== pdia3 – Protein disulfide-isomerase, Xenopus tropicalis ==

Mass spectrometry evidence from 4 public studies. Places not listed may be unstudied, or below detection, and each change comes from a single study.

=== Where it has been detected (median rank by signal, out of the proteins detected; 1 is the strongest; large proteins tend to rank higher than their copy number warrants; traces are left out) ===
  embryo [#79 of 1900 (1 study)]
  toe tip with claw [#86 of 2100 (1 study)]
  toe tip [#94 of 2300 (1 study)]
  back skin [#120 of 2100 (1 study)]
  stratum corneum [#100 of 290 (1 study)]

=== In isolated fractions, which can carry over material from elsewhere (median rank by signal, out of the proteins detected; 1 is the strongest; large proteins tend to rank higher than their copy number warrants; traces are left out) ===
  skin, stratum corneum [#100 of 1200 (1 study)]